Title: Canis lupus NAPRT, Nicotinate phosphoribosyltransferase

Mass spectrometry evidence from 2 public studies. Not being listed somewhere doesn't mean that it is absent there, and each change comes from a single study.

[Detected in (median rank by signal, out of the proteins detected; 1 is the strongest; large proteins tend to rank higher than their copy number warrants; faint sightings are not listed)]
* mammary tumor  #390 of 2000 (1 study)

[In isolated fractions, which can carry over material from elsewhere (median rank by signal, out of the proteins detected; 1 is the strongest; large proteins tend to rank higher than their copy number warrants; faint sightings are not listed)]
* ileum, mucus  #650 of 3100 (1 study)
* proximal colon, mucus  #880 of 3200 (1 study)
* duodenum, mucus  #920 of 3300 (1 study)
* distal colon, mucus  #980 of 3600 (1 study)
* jejunum, mucus  #1000 of 3500 (1 study)